**RABGAP1, Rab GTPase-activating protein 1 in Homo sapiens [Q9Y3P9] (entries 1 to 240 of 722)**

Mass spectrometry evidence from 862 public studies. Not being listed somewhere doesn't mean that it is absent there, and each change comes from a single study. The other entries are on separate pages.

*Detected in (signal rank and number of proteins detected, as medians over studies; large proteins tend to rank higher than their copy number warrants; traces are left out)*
- LM2 cells [#430 of 7400 (1 study)]
- CA1 region of hippocampus [#390 of 5300 (1 study)]
- foreskin fibroblasts [#530 of 7200 (1 study)]
- MCF7 and T47D cells [#550 of 7400 (1 study)]
- iPSC-derived neuronal cells [#570 of 7600 (1 study)]
- iPSC-derived retinal pigment epithelium [#590 of 7600 (1 study)]
- GSC456 glioblastoma stem cells [#570 of 7000 (1 study)]
- osteoblasts [#620 of 7100 (1 study)]
- osteosarcoma cells [#630 of 7100 (1 study)]
- CHME3 cells [#470 of 3800 (1 study)]
- iPSC-derived neural cells [#690 of 8300 (1 study)]
- cervical squamous cell carcinoma cells [#640 of 6300 (1 study)]
- urothelial cells (Homo sapiens with BK polyomavirus) [#710 of 7500 (1 study)]
- urothelial cells [#720 of 7500 (1 study)]
- LPS141 cells [#690 of 6600 (1 study)]
- NALM-6 cells [#780 of 8100 (1 study)]
- mammary epithelial and breast cancer cell lines [#580 of 4300 (1 study)]
- kidney tubules [#620 of 5000 (1 study)]
- cultured breast cell line [#780 of 6900 (1 study)]
- MRC-5 cells (Homo sapiens with Simian adenovirus Y25 with Severe acute respiratory syndrome coronavirus 2) [#740 of 5900 (1 study)]
- renal proximal tubular epithelial cells (Homo sapiens with BK polyomavirus) [#840 of 7500 (1 study)]
- renal proximal tubular epithelial cells [#870 of 7500 (1 study)]
- brain organoids (Homo sapiens with Oropouche virus) [#730 of 5200 (1 study)]
- fibroblasts (Homo sapiens with Murine respirovirus) [#860 of 7300 (1 study)]
- prefrontal cortex [#960 of 8500 (1 study)]
- Ewing sarcoma cells [#900 of 7300 (1 study)]
- mesangial cells [#890 of 6800 (1 study)]
- HFFF-TERT fibroblasts [#920 of 6900 (2 studies, 720 to 1100)]
- blood platelets [#580 of 2600 (4 studies, 410 to 1300)]
- midbrain organoids [#770 of 4400 (2 studies, 740 to 800)]
- 1321N1 cells [#1200 of 11000 (1 study)]
- ovarian clear cell carcinoma cells [#920 of 6100 (1 study)]
- HFFF-TERT fibroblasts (Homo sapiens with Vaccinia virus) [#980 of 6900 (2 studies, 790 to 1200)]
- PNT1A cells [#880 of 5300 (1 study)]
- NCI-H1568 cells [#1000 of 7200 (1 study)]
- LNCaP AI cells [#1000 of 6700 (1 study)]
- pleura [#950 of 5500 (1 study)]
- soleus muscle [#970 of 5800 (1 study)]
- giant cell tumor of bone cells [#1100 of 7000 (1 study)]
- Panc 10.05 cells [#990 of 5500 (1 study)]
- K029A cells [#1100 of 6600 (1 study)]
- BT-549 cells [#1000 of 5900 (4 studies, 410 to 2300)]
- mammary xenograft tumor (Homo sapiens with Mus musculus) [#1200 of 8100 (1 study)]
- BT-20 cells [#1200 of 8100 (1 study)]
- iPSC-derived astrocytes (Homo sapiens with JC polyomavirus) [#1200 of 7600 (1 study)]
- MRC-5 cells [#950 of 4700 (2 studies, 700 to 1200)]
- MDA-MB-468 cells [#1100 of 6200 (4 studies, 1000 to 1900)]
- embryoid bodies [#1200 of 7200 (1 study)]
- MDA-MB-231-LM2 cells [#1100 of 5600 (1 study)]
- dermal microvascular endothelial cells [#1200 of 6700 (2 studies, 1000 to 1400)]
- cancer cell lines [#1200 of 6900 (2 studies, 610 to 1900)]
- retinal pigment epithelium [#1300 of 7100 (1 study)]
- TIG-3 cells [#1200 of 6700 (1 study)]
- SW1990 cells [#1300 of 7000 (1 study)]
- SCC13 cells [#1000 of 4400 (1 study)]
- HPAC cells [#1200 of 6100 (1 study)]
- SNU-423 cells [#1300 of 6600 (1 study)]
- white matter [#1100 of 5200 (2 studies, 930 to 1300)]
- iPSC-derived cardioids [#1100 of 4600 (1 study)]
- testis [#1200 of 5700 (1 study)]
- A549 cells (Homo sapiens with Simian adenovirus Y25 with Severe acute respiratory syndrome coronavirus 2) [#1300 of 6400 (1 study)]
- mature monocyte-derived dendritic cells (Homo sapiens with human herpesvirus 2) [#980 of 3800 (1 study)]
- 1BR3-hTERT cells [#1400 of 7400 (1 study)]
- synovial membrane [#1300 of 7000 (1 study)]
- low-grade serous ovarian cancer cells [#940 of 3400 (1 study)]
- sperm [#1200 of 5000 (3 studies, 940 to 3100)]
- THP-1 macrophages (Homo sapiens with Vaccinia virus) [#1400 of 7200 (1 study)]
- LX-2 cells [#1400 of 7300 (2 studies, 1100 to 1700)]
- skeletal muscle [#1000 of 4200 (3 studies, 460 to 3500)]
- kidney tubular epithelial cells [#1600 of 9200 (1 study)]
- HGEK-16 gingival keratinocytes (Homo sapiens with Aggregatibacter actinomycetemcomitans) [#960 of 3300 (1 study)]
- cortical organoids [#1200 of 4900 (4 studies, 710 to 1800)]
- mesenchymal stem cells [#1400 of 6900 (2 studies, 1200 to 1600)]
- OCI-Ly1 cells [#1500 of 7900 (1 study)]
- BT-474 cells [#1300 of 5800 (4 studies, 450 to 2000)]
- A-498 cells [#1500 of 7400 (1 study)]
- hippocampal graft (Homo sapiens with Mus musculus) [#1500 of 7600 (1 study)]
- HCCLM3 cells [#1300 of 5800 (1 study)]
- A673 cells [#1300 of 5900 (2 studies, 860 to 1800)]
- Ewing sarcoma xenograft tumors (Homo sapiens with Mus musculus) [#1300 of 5600 (1 study)]
- NB1 cells [#1600 of 8300 (2 studies, 730 to 2600)]
- LS180 cells [#1900 of 11000 (1 study)]
- tumor [#1500 of 6200 (1 study)]
- MEL202 R625G-DEG cells [#1700 of 7900 (1 study)]
- GAMG cells [#1600 of 7000 (2 studies, 1300 to 1800)]
- lentoid bodies [#1700 of 8700 (1 study)]
- pancreatic duct-like organoids [#1300 of 5200 (2 studies, 1200 to 1500)]
- platelets [#1100 of 3500 (5 studies, 900 to 2400)]
- brain endothelial cells [#1800 of 8500 (1 study)]
- differentiated neural progenitor cells [#1500 of 5900 (1 study)]
- 2-cell embryo [#1500 of 6100 (1 study)]
- HaCaT cells [#1500 of 5800 (5 studies, 1300 to 3000)]
- HFFF2 cells [#1600 of 6700 (1 study)]
- HaCaT cells (Homo sapiens with Human alphaherpesvirus 1) [#1500 of 5800 (1 study)]
- monocyte-derived mature dendritic cells (Homo sapiens with Human alphaherpesvirus 2) [#1200 of 3900 (1 study)]
- KBM-7 cells [#1700 of 7500 (1 study)]
- SNU-C5 cells (Homo sapiens with Escherichia coli) [#1900 of 9100 (1 study)]
- cardiac endothelial cells [#1800 of 8400 (1 study)]
- RERF-LC-KJ cells [#1100 of 3300 (1 study)]
- A549-hACE2 cells (Homo sapiens with Severe acute respiratory syndrome coronavirus 2) [#1600 of 6700 (1 study)]
- iPSC-derived cortical neurons [#1400 of 5500 (2 studies, 770 to 2100)]
- OVCAR-8 cells [#1500 of 6000 (3 studies, 900 to 2800)]
- HGEK-16 gingival keratinocytes (Homo sapiens with Aggregatibacter aphrophilus with Aggregatibacter actinomycetemcomitans) [#1100 of 3300 (1 study)]
- LS1034 cells [#1700 of 7900 (1 study)]
- ARPE-19 cells [#1600 of 6600 (2 studies, 1500 to 1700)]
- enteroids [#1600 of 6300 (1 study)]
- A549-hACE2 cells [#1600 of 6700 (1 study)]
- hTERT RPE-1 cells [#1700 of 7100 (3 studies, 1200 to 2400)]
- RC-K8 cells [#1800 of 7800 (1 study)]
- perirhinal cortex [#1400 of 4900 (1 study)]
- NBL-S cells [#1300 of 3900 (1 study)]
- lung endothelial cells [#1900 of 8500 (1 study)]
- SNU-C5 cells [#1800 of 8000 (1 study)]
- HGEK-16 gingival keratinocytes [#1100 of 3100 (1 study)]
- CaOV3 cells [#1500 of 5000 (1 study)]
- kidney endothelial cells [#1900 of 8500 (1 study)]
- liver endothelial cells [#2000 of 8400 (1 study)]
- SK-BR-3 cells [#1600 of 5700 (2 studies, 1100 to 2100)]
- SCaBER cells [#1600 of 5400 (1 study)]
- HFFF-TERT fibroblasts (Homo sapiens with human cytomegalovirus) [#1600 of 5800 (1 study)]
- blood outgrowth endothelial cells [#2000 of 8300 (1 study)]
- T24 cells [#1600 of 5700 (3 studies, 860 to 2600)]
- pericytes (Homo sapiens with Severe acute respiratory syndrome coronavirus 2) [#1700 of 6500 (1 study)]
- MCF-7 cells [#1600 of 5200 (26 studies, middle half 1100 to 2600)]
- KM12L4a cells [#1600 of 5600 (1 study)]
- induced neurons [#1700 of 5900 (5 studies, 410 to 2000)]
- iPSC-derived myoblasts [#1600 of 5700 (1 study)]
- glioblastoma cells [#1800 of 7200 (3 studies, 1100 to 3300)]
- aortic endothelial cells [#1700 of 6100 (2 studies, 1500 to 1900)]
- hippocampus [#1400 of 4200 (3 studies, 400 to 2000)]
- entorhinal cortex [#1500 of 4800 (1 study)]
- HGEK-16 gingival keratinocytes (Homo sapiens with Aggregatibacter aphrophilus) [#1300 of 3300 (1 study)]
- PSN1 cells [#2100 of 8900 (1 study)]
- valve interstitial cells [#1900 of 7600 (1 study)]
- pericytes (Homo sapiens with Human immunodeficiency virus 1 with Severe acute respiratory syndrome coronavirus 2) [#1800 of 6500 (1 study)]
- MIA PaCa-2 cells [#1800 of 6100 (7 studies, 810 to 3600)]
- JeKo-1 cells [#1700 of 5500 (1 study)]
- cancer-associated fibroblasts [#1900 of 6700 (2 studies, 1600 to 2100)]
- NCI-H929 cells [#2100 of 8500 (1 study)]
- telencephalic organoids [#1800 of 5900 (1 study)]
- meibomian gland carcinoma cells [#1400 of 3800 (1 study)]
- synovial fibroblasts [#1500 of 4100 (2 studies, 690 to 2200)]
- OKF6/TERT1 cells [#1500 of 4100 (1 study)]
- pericytes [#1900 of 6500 (1 study)]
- NCI-H660 cells [#2300 of 9500 (1 study)]
- bone marrow mesenchymal stem cells [#1700 of 5500 (2 studies, 1000 to 2400)]
- C-28/I2 cells [#1500 of 3800 (1 study)]
- neurons [#1800 of 5800 (1 study)]
- Hep3B2.1-7 cells [#1900 of 6600 (1 study)]
- head and neck squamous cell carcinoma tumor [#2300 of 9200 (1 study)]
- MFM223 and MDA-MB-231 cells [#2000 of 6900 (1 study)]
- BxPC-3 cells [#1400 of 3300 (3 studies, 1400 to 1500)]
- SaOS-2 cells [#1800 of 5400 (2 studies, 1100 to 2400)]
- T-ALL cells [#2100 of 7500 (1 study)]
- double-positive cells [#1800 of 5800 (1 study)]
- SKOV3-IP1 cells [#1900 of 6300 (1 study)]
- NIH:OVCAR-3 cells [#1700 of 4900 (1 study)]
- U251 cells [#1800 of 5400 (3 studies, 1700 to 3100)]
- prostate cancer organoids [#2100 of 7100 (1 study)]
- hepatic stellate cells [#2000 of 6400 (1 study)]
- RKO cells [#1900 of 5900 (7 studies, 460 to 2200)]
- JJN-3 cells [#2300 of 8400 (1 study)]
- KURAMOCHI cells [#1800 of 5100 (1 study)]
- SiHa cells (Homo sapiens with Human papillomavirus type 16) [#1600 of 3900 (1 study)]
- kidney tubulointerstitium [#2100 of 6800 (1 study)]
- Huh7 cells (Homo sapiens with MERS coronavirus) [#2100 of 6900 (1 study)]
- RT-112 cells [#1300 of 2600 (1 study)]
- iPSC-derived dopaminergic neurons [#2400 of 8800 (1 study)]
- LM3 cells [#1800 of 5300 (1 study)]
- A2780 cells [#2200 of 7300 (3 studies, 2100 to 3200)]
- T47D cells [#1600 of 4300 (8 studies, middle half 1300 to 2000)]
- OECM-1 cells [#2100 of 6700 (1 study)]
- colorectal cancer organoids [#2000 of 6200 (3 studies, 1100 to 2100)]
- A1847 cells [#1700 of 4400 (1 study)]
- SK-MEL-28 cells [#2700 of 11000 (1 study)]
- cultured cancer cells [#2300 of 8300 (1 study)]
- placenta barrier model [#2100 of 7000 (1 study)]
- cerebral organoids [#2000 of 6100 (6 studies, 1200 to 2700)]
- QH cells [#1500 of 3500 (1 study)]
- SK-OV-3 cells [#1800 of 4800 (3 studies, 1800 to 2200)]
- iPSC-derived neurons [#2200 of 6900 (5 studies, 1100 to 3100)]
- premotor cortex [#1600 of 3700 (1 study)]
- bone marrow plasma cells [#2000 of 5900 (1 study)]
- SW480 and SW620 cells [#1600 of 3700 (1 study)]
- glioma stem cells [#2200 of 7000 (3 studies, 1500 to 2600)]
- medulloblastoma tumor [#2400 of 8300 (1 study)]
- pancreatic tumor [#2400 of 8200 (2 studies, 1800 to 3000)]
- pancreatic cancer cell lines [#1600 of 3500 (1 study)]
- NCI-H1650 cells [#1500 of 3300 (1 study)]
- SK-N-SH cells (Homo sapiens with Severe acute respiratory syndrome coronavirus 2) [#1800 of 4600 (1 study)]
- MAST109 cells [#2500 of 8700 (1 study)]
- cerebral cortex [#2000 of 5500 (4 studies, 1500 to 3200)]
- pluripotent stem cell-derived neurons [#1700 of 4100 (1 study)]
- U-87 MG cells [#2400 of 7900 (2 studies, 1600 to 3100)]
- LGG275 astrocytoma cells [#2000 of 5300 (1 study)]
- Mast97 cells [#2500 of 8700 (1 study)]
- lung tumor [#2200 of 6600 (3 studies, 900 to 3200)]
- monocyte-derived macrophages [#2000 of 5800 (3 studies, 1300 to 3600)]
- organotypic epidermis [#2200 of 6700 (1 study)]
- intestinal epithelial cell monolayers [#2000 of 5500 (1 study)]
- iPSC-derived astrocytes [#2300 of 6900 (3 studies, 2100 to 2800)]
- SUM159PT cells [#2100 of 6000 (4 studies, 1100 to 2900)]
- peripheral blood mononuclear cells [#2200 of 6100 (4 studies, 880 to 2600)]
- liver sinusoidal endothelial cells [#2300 of 6800 (1 study)]
- TEX cells [#2300 of 6800 (1 study)]
- dorsolateral prefrontal cortex [#1500 of 2800 (1 study)]
- colon organoids [#2000 of 5400 (2 studies, 880 to 3200)]
- NLF cells [#1700 of 3600 (1 study)]
- HMC3 cells [#2500 of 8100 (2 studies)]
- D283 Med cells [#2700 of 9600 (1 study)]
- neuroepithelial stem cells [#1600 of 3200 (1 study)]
- dental pulp stem cells [#1800 of 4400 (1 study)]
- RD cells [#2500 of 7700 (2 studies, 2300 to 2600)]
- SH-SY5Y cells [#2400 of 7500 (13 studies, middle half 2000 to 2900)]
- HUVEC [#2300 of 6500 (5 studies, 1700 to 3300)]
- tumor pericytes [#2100 of 5600 (1 study)]
- colon submucosa/wall [#1500 of 3000 (1 study)]
- bone marrow mesenchymal stromal cells [#2200 of 5800 (1 study)]
- bronchial epithelial cells (Homo sapiens with Severe acute respiratory syndrome coronavirus 2) [#2100 of 5400 (1 study)]
- brain [#2000 of 5100 (3 studies, 1200 to 2700)]
- olfactory bulb [#1600 of 3300 (1 study)]
- HT-1080 cells [#2300 of 6600 (4 studies, 1200 to 3100)]
- ovarian tumor [#2500 of 7300 (3 studies, 2000 to 2900)]
- bronchial epithelial cells (Homo sapiens with Severe acute respiratory syndrome-related coronavirus) [#2100 of 5400 (1 study)]
- embryonic stem cells [#2600 of 8100 (4 studies, 1500 to 3900)]
- LNCaP cells [#2300 of 6100 (6 studies, 1100 to 3500)]
- A549 cells (Homo sapiens with Influenza B virus) [#2100 of 5300 (1 study)]
- keratinocytes [#1900 of 4200 (4 studies, 1300 to 3300)]
- right atrium [#2100 of 5200 (2 studies, 1700 to 2500)]
- colon mucosa [#2000 of 4600 (2 studies, 1900 to 2100)]
- neural stem cells [#2700 of 8400 (2 studies, 2500 to 2900)]
- A549 cells (Homo sapiens with Influenza A virus) [#2500 of 7100 (4 studies, 1900 to 2900)]
- medulloblastoma [#2600 of 7700 (2 studies, 2400 to 2800)]
- HPNE cells [#2100 of 4900 (1 study)]
- COR-L24 cells [#2700 of 8500 (1 study)]
- MDA-MB-231 cells [#2200 of 5700 (22 studies, middle half 1600 to 2600)]
- Huh7 cells (Homo sapiens with SARS coronavirus) [#2400 of 6500 (1 study)]
- MCF10A cells [#2500 of 7200 (5 studies, 1400 to 4300)]
- HLE-B3 cells [#2000 of 4600 (1 study)]
- germinal vesicle oocytes [#2300 of 6000 (1 study)]